# ZMO0601, histidine kinase in Zymomonas mobilis

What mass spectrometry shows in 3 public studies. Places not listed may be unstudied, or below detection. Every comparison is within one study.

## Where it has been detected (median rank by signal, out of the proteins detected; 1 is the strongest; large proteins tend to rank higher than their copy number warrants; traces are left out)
  cultured cells	#1000 of 1600 (1 study)

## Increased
  extracellular fraction (culture supernatant) of Zymomonas mobilis ZM4 expressing Caulobacter crescentus glycosyl hydrolase GH3; cellobiose-adapted growth vs glucose growth: 1.6-fold (n=3)

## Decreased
  Zymomonas mobilis ZM4 cultures grown anaerobically; 50% hydrolysate vs minimal medium: 2.5-fold (n=3)
  Zymomonas mobilis ZM4 cultures grown anaerobically; 100% hydrolysate vs minimal medium: 2-fold (n=3)